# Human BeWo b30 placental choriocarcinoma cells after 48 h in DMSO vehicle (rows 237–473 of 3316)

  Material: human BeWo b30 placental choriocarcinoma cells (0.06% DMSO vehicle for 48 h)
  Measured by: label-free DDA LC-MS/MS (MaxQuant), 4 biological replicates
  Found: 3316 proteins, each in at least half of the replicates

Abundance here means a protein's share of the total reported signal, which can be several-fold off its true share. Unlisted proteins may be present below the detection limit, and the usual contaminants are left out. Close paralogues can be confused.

SUB1 (Activated RNA polymerase II transcriptional coactivator p15): 0.078%; COX5A (Cytochrome c oxidase subunit 5A, mitochondrial): 0.077%; RBMX (RNA-binding motif protein, X chromosome): 0.077%; FKBP3 (Peptidyl-prolyl cis-trans isomerase FKBP3): 0.076%; UBAP2L (Ubiquitin-associated protein 2-like): 0.076%; DUT (Deoxyuridine 5'-triphosphate nucleotidohydrolase, mitochondrial): 0.076%; HNRNPL (Heterogeneous nuclear ribonucleoprotein L): 0.076%; SRSF11 (Serine/arginine-rich splicing factor 11): 0.076%; RAD23B (UV excision repair protein RAD23 homolog B): 0.074%; BCLAF1 (Bcl-2-associated transcription factor 1): 0.074%; SARNP (SAP domain-containing ribonucleoprotein): 0.074%; RUVBL1 (RuvB-like 1): 0.074%; EIF4G1 (Eukaryotic translation initiation factor 4 gamma 1): 0.073%; UBE2L3 (Ubiquitin-conjugating enzyme E2 L3): 0.073%; RPS27A (Ubiquitin-40S ribosomal protein S27a): 0.073%; PLIN3 (Perilipin-3): 0.073%; ITGB4 (Integrin beta-4): 0.073%; CKAP4 (Cytoskeleton-associated protein 4): 0.072%; NHERF1 (Na(+)/H(+) exchange regulatory cofactor NHE-RF1): 0.071%; FSCN1 (Fascin): 0.071%; ANP32E (Acidic leucine-rich nuclear phosphoprotein 32 family member E): 0.071%; RBBP4 (Histone-binding protein RBBP4): 0.071%; DNAJA1 (DnaJ homolog subfamily A member 1): 0.07%; HSPA2 (Heat shock-related 70 kDa protein 2): 0.07%; ILF3 (Interleukin enhancer-binding factor 3): 0.07%.
TMOD3 (Tropomodulin-3): 0.07%; NUCKS1 (Nuclear ubiquitous casein and cyclin-dependent kinase substrate 1): 0.069%; NSFL1C (NSFL1 cofactor p47): 0.068%; FKBP1A (Peptidyl-prolyl cis-trans isomerase FKBP1A): 0.068%; ANP32A (Acidic leucine-rich nuclear phosphoprotein 32 family member A): 0.068%; JPT2 (Jupiter microtubule associated homolog 2): 0.068%; SNX5 (Sorting nexin-5): 0.066%; SPTBN1 (Spectrin beta chain, non-erythrocytic 1): 0.066%; EPS15L1 (Epidermal growth factor receptor substrate 15-like 1): 0.064%; U2AF2 (Splicing factor U2AF 65 kDa subunit): 0.064%; ERC2 (ERC protein 2): 0.064%; IGF2BP1 (Insulin-like growth factor 2 mRNA-binding protein 1): 0.063%; PHGDH (D-3-phosphoglycerate dehydrogenase): 0.063%; EEF2 (Elongation factor 2): 0.063%; UBE2I: 0.063%; IMPDH2 (Inosine-5'-monophosphate dehydrogenase 2): 0.062%; CTNND1 (Catenin delta-1): 0.062%; PRRC2C (Protein PRRC2C): 0.062%; PSMC4 (26S proteasome regulatory subunit 6B): 0.062%; RAB11B (Ras-related protein Rab-11B): 0.062%; SHTN1 (Shootin-1): 0.061%; GLRX3 (Glutaredoxin-3): 0.061%; SNU13 (NHP2-like protein 1): 0.06%; PRPF40A (Pre-mRNA-processing factor 40 homolog A): 0.06%; UBQLN1 (Ubiquilin-1): 0.059%.
TCERG1 (Transcription elongation regulator 1): 0.059%; LIN28B (Protein lin-28 homolog B): 0.059%; RPL12 (Large ribosomal subunit protein uL11): 0.058%; CAP1 (Adenylyl cyclase-associated protein 1): 0.058%; CNPY2 (Protein canopy homolog 2): 0.057%; PAK2 (Serine/threonine-protein kinase PAK 2): 0.057%; RTRAF (RNA transcription, translation and transport factor protein): 0.057%; EIF5B (Eukaryotic translation initiation factor 5B): 0.057%; TPX2 (Targeting protein for Xklp2): 0.056%; TPD52L2 (Tumor protein D54): 0.056%; PPP1R12A (Protein phosphatase 1 regulatory subunit 12A): 0.056%; RANBP1 (Ran-specific GTPase-activating protein): 0.056%; PSME1 (Proteasome activator complex subunit 1): 0.055%; SDHB (Succinate dehydrogenase [ubiquinone] iron-sulfur subunit, mitochondrial): 0.055%; YWHAH (14-3-3 protein eta): 0.055%; ACO2 (Aconitate hydratase, mitochondrial): 0.055%; PSMA7 (Proteasome subunit alpha type-7): 0.055%; SF3A1 (Splicing factor 3A subunit 1): 0.055%; PNN (Pinin): 0.054%; PRDX3 (Thioredoxin-dependent peroxide reductase, mitochondrial): 0.054%; CDC5L (Cell division cycle 5-like protein): 0.054%; NUMA1 (Nuclear mitotic apparatus protein 1): 0.054%; SF3A3 (Splicing factor 3A subunit 3): 0.054%; NAP1L4 (Nucleosome assembly protein 1-like 4): 0.054%; ENAH (Protein enabled homolog): 0.054%.
SH3GL1 (Endophilin-A2): 0.054%; COX4I1 (Cytochrome c oxidase subunit 4 isoform 1, mitochondrial): 0.053%; S100A10 (Protein S100-A10): 0.053%; STRAP (Serine-threonine kinase receptor-associated protein): 0.053%; HSPA4 (Heat shock 70 kDa protein 4): 0.053%; OCIAD1 (OCIA domain-containing protein 1): 0.053%; CDH1 (Cadherin-1): 0.053%; CKS1B (Cyclin-dependent kinases regulatory subunit 1): 0.052%; CUTA (Protein CutA): 0.052%; TFRC (Transferrin receptor protein 1): 0.052%; CLIP1 (CAP-Gly domain-containing linker protein 1): 0.052%; LRPPRC (Leucine-rich PPR motif-containing protein, mitochondrial): 0.052%; DNAJC8 (DnaJ homolog subfamily C member 8): 0.052%; ACIN1 (Apoptotic chromatin condensation inducer in the nucleus): 0.052%; PHPT1 (14 kDa phosphohistidine phosphatase): 0.052%; PA2G4 (Proliferation-associated protein 2G4): 0.052%; PAFAH1B2 (Platelet-activating factor acetylhydrolase IB subunit alpha2): 0.052%; TPM3 (Tropomyosin alpha-3 chain): 0.051%; RPS21 (Small ribosomal subunit protein eS21): 0.051%; HMGA1 (High mobility group protein HMG-I/HMG-Y): 0.051%; SNW1 (SNW domain-containing protein 1): 0.051%; FEN1 (Flap endonuclease 1): 0.051%; PTBP1 (Polypyrimidine tract-binding protein 1): 0.05%; LDHA (L-lactate dehydrogenase A chain): 0.05%; ATXN2L (Ataxin-2-like protein): 0.05%.
FOCAD (Focadhesin): 0.05%; MT-CO2 (Cytochrome c oxidase subunit 2): 0.049%; RTCB (RNA-splicing ligase RtcB homolog): 0.049%; ITGB1 (Integrin beta-1): 0.049%; IDH2 (Isocitrate dehydrogenase [NADP], mitochondrial): 0.049%; CCT6A (T-complex protein 1 subunit zeta): 0.049%; MAPRE1 (Microtubule-associated protein RP/EB family member 1): 0.049%; PDAP1 (28 kDa heat- and acid-stable phosphoprotein): 0.048%; MTHFD1 (C-1-tetrahydrofolate synthase, cytoplasmic): 0.048%; HMGN2 (Non-histone chromosomal protein HMG-17): 0.048%; DDT (D-dopachrome decarboxylase): 0.048%; RPLP0 (Large ribosomal subunit protein uL10): 0.048%; LGALS3 (Galectin-3): 0.048%; VIM (Vimentin): 0.048%; SUMO2 (Small ubiquitin-related modifier 2): 0.048%; PGRMC1 (Membrane-associated progesterone receptor component 1): 0.047%; CCDC124 (Coiled-coil domain-containing protein 124): 0.047%; S100P (Protein S100-P): 0.047%; HEBP2 (Heme-binding protein 2): 0.047%; SNRNP70 (U1 small nuclear ribonucleoprotein 70 kDa): 0.047%; KIAA1217 (Sickle tail protein homolog): 0.047%; SNX2 (Sorting nexin-2): 0.046%; LMNB2 (Lamin-B2): 0.046%; ATP5F1A (ATP synthase F(1) complex subunit alpha, mitochondrial): 0.046%; CAPZA1 (F-actin-capping protein subunit alpha-1): 0.046%.
PGLS (6-phosphogluconolactonase): 0.046%; CDV3 (Protein CDV3 homolog): 0.046%; STAU1 (Double-stranded RNA-binding protein Staufen homolog 1): 0.045%; DNAJB11 (DnaJ homolog subfamily B member 11): 0.045%; DSTN (Destrin): 0.045%; H2AZ2 (Histone H2A.V): 0.045%; SRP9 (Signal recognition particle 9 kDa protein): 0.045%; IDH1 (Isocitrate dehydrogenase [NADP] cytoplasmic): 0.045%; ADI1 (Acireductone dioxygenase): 0.045%; PSPC1 (Paraspeckle component 1): 0.045%; ALDH2 (Aldehyde dehydrogenase, mitochondrial): 0.044%; MYH10 (Myosin-10): 0.044%; GMFB (Glia maturation factor beta): 0.044%; TMED9 (Transmembrane emp24 domain-containing protein 9): 0.044%; SON (Protein SON): 0.043%; HNRNPR (Heterogeneous nuclear ribonucleoprotein R): 0.043%; HMGB3 (High mobility group protein B3): 0.043%; SRRT (Serrate RNA effector molecule homolog): 0.042%; SSBP1 (Single-stranded DNA-binding protein, mitochondrial): 0.042%; CSTF2 (Cleavage stimulation factor subunit 2): 0.042%; FUBP3 (Far upstream element-binding protein 3): 0.042%; VDAC1 (Non-selective voltage-gated ion channel VDAC1): 0.042%; GOLGA2 (Golgin subfamily A member 2): 0.042%; DNAJC9 (DnaJ homolog subfamily C member 9): 0.042%; RBM4 (RNA-binding protein 4): 0.041%.
NUDC (Nuclear migration protein nudC): 0.041%; TXNL1 (Thioredoxin-like protein 1): 0.041%; EIF3J (Eukaryotic translation initiation factor 3 subunit J): 0.041%; BCAM (Basal cell adhesion molecule): 0.041%; PFDN2 (Prefoldin subunit 2): 0.041%; CLTA (Clathrin light chain A): 0.041%; H4C1 (Histone H4): 0.041%; PABPC1 (Polyadenylate-binding protein 1): 0.041%; DBN1 (Drebrin): 0.041%; RPS5 (Small ribosomal subunit protein uS7): 0.041%; SQSTM1 (Sequestosome-1): 0.04%; CYB5A: 0.04%; IGF2BP3 (Insulin-like growth factor 2 mRNA-binding protein 3): 0.04%; CRKL (Crk-like protein): 0.04%; CNN2 (Calponin-2): 0.04%; CDC37 (Hsp90 co-chaperone Cdc37): 0.04%; CACYBP (Calcyclin-binding protein): 0.04%; BIN1 (Myc box-dependent-interacting protein 1): 0.04%; CLINT1 (Clathrin interactor 1): 0.039%; LSM8 (U6 snRNA-associated Sm-like protein LSm8): 0.039%; SRSF10 (Serine/arginine-rich splicing factor 10): 0.039%; EIF5 (Eukaryotic translation initiation factor 5): 0.039%; PSME3 (Proteasome activator complex subunit 3): 0.039%; UFM1 (Ubiquitin-fold modifier 1): 0.039%; DLST (Dihydrolipoyllysine-residue succinyltransferase component of 2-oxoglutarate dehydrogenase complex, mitochondrial): 0.038%.
TXNDC12 (Thioredoxin domain-containing protein 12): 0.038%; VAMP8 (Vesicle-associated membrane protein 8): 0.038%; UBE2V1 (Ubiquitin-conjugating enzyme E2 variant 1): 0.038%; RPS17 (Small ribosomal subunit protein eS17): 0.038%; BTF3 (Transcription factor BTF3): 0.038%; DAZAP1 (DAZ-associated protein 1): 0.038%; PARP1 (Poly [ADP-ribose] polymerase 1): 0.038%; BCAS2 (Pre-mRNA-splicing factor SPF27): 0.038%; HEXB (Beta-hexosaminidase subunit beta): 0.037%; PFDN6 (Prefoldin subunit 6): 0.037%; BANF1 (Barrier-to-autointegration factor): 0.037%; HNRNPH3 (Heterogeneous nuclear ribonucleoprotein H3): 0.037%; TKT (Transketolase): 0.037%; UCHL3 (Ubiquitin carboxyl-terminal hydrolase isozyme L3): 0.037%; EIF3F (Eukaryotic translation initiation factor 3 subunit F): 0.037%; ARID3A (AT-rich interactive domain-containing protein 3A): 0.037%; SART1 (U4/U6.U5 tri-snRNP-associated protein 1): 0.037%; RHOA (Transforming protein RhoA): 0.037%; MIA3 (Transport and Golgi organization protein 1 homolog): 0.036%; GRSF1 (G-rich sequence factor 1): 0.036%; PSAP (Prosaposin): 0.036%; RNH1 (Ribonuclease inhibitor): 0.036%; JPT1 (Jupiter microtubule associated homolog 1): 0.036%; DNAJC7 (DnaJ homolog subfamily C member 7): 0.036%; BAG6 (Large proline-rich protein BAG6): 0.036%.
PSMD7 (26S proteasome non-ATPase regulatory subunit 7): 0.036%; NEDD8: 0.036%; ACP1 (Low molecular weight phosphotyrosine protein phosphatase): 0.035%; RBM3 (RNA-binding protein 3): 0.035%; SF1 (Splicing factor 1): 0.035%; MANF (Mesencephalic astrocyte-derived neurotrophic factor): 0.035%; LUC7L2 (Putative RNA-binding protein Luc7-like 2): 0.035%; CDC42 (Cell division control protein 42 homolog): 0.035%; TOR1AIP1 (Torsin-1A-interacting protein 1): 0.035%; STOML2 (Stomatin-like protein 2, mitochondrial): 0.034%; NOLC1 (Nucleolar and coiled-body phosphoprotein 1): 0.034%; USP5 (Ubiquitin carboxyl-terminal hydrolase 5): 0.034%; SRRM1 (Serine/arginine repetitive matrix protein 1): 0.034%; CKMT1A (Creatine kinase U-type, mitochondrial): 0.034%; OLA1 (Obg-like ATPase 1): 0.034%; LAMP2 (Lysosome-associated membrane glycoprotein 2): 0.034%; DNTTIP2 (Deoxynucleotidyltransferase terminal-interacting protein 2): 0.034%; GCSH (Glycine cleavage system H protein, mitochondrial): 0.034%; CHCHD3 (MICOS complex subunit MIC19): 0.034%; SF3B1 (Splicing factor 3B subunit 1): 0.034%; BAG3 (BAG family molecular chaperone regulator 3): 0.033%; CENPF (Centromere protein F): 0.033%; CMPK1 (UMP-CMP kinase): 0.033%; COPE (Coatomer subunit epsilon): 0.033%; GRB2 (Growth factor receptor-bound protein 2): 0.033%.
ATP6V1E1 (V-type proton ATPase subunit E 1): 0.033%; NUFIP2 (FMR1-interacting protein NUFIP2): 0.033%; IK (Protein Red): 0.033%; F11R (Junctional adhesion molecule A): 0.033%; STK26 (Serine/threonine-protein kinase 26): 0.033%; BTF3L4 (Transcription factor BTF3 homolog 4): 0.033%; NIBAN2 (Protein Niban 2): 0.033%; SLC2A3 (Solute carrier family 2, facilitated glucose transporter member 3): 0.032%; NSUN2 (RNA cytosine C(5)-methyltransferase NSUN2): 0.032%; CNN3 (Calponin-3): 0.032%; ADAR (Double-stranded RNA-specific adenosine deaminase): 0.032%; GLRX5 (Glutaredoxin-related protein 5, mitochondrial): 0.032%.